**Mus musculus Secretoglobin family 1C member 1 (Scgb1c1) [Q7M742]**

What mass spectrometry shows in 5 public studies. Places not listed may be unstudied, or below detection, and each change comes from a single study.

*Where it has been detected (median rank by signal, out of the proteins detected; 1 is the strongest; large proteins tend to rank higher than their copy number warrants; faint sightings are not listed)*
- saliva: rank 320 of 2700 (1 study)
- urine: rank 390 of 640 (3 studies, 180 to 550)

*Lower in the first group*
- LPS (48 h) vs unchallenged, wild type mice — bronchoalveolar lavage fluid of mice — 5.3×
- LPS (48 h) vs unchallenged, mannose receptor knockout mice — bronchoalveolar lavage fluid of mice — 8.3×